== Bordetella pertussis fhaS Adhesin ==

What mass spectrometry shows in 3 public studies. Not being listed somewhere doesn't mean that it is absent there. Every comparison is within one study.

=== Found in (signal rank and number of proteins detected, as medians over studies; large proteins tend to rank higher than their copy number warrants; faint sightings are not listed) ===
* cultured cells — #930 of 1500 (1 study)

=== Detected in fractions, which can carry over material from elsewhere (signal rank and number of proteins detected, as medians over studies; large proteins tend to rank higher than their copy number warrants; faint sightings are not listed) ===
* cultured cells, culture medium — #180 of 710 (1 study)

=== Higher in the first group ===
* Bordetella pertussis Tohama I cultured in Steiner-Scholte medium | hfq deletion vs wild type, both in iron-replete medium | 17-fold (n=4)

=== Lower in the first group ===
* Bordetella pertussis Tohama I cultured in Steiner-Scholte medium | iron-depleted vs iron-replete medium, hfq mutant | 2.3-fold (n=4)
* TCA-precipitated culture supernatant of Bordetella pertussis Tohama I grown in Stainer-Scholte medium | JN1 rplN 5'-UTR mutant vs wild type | 5.5-fold (n=3)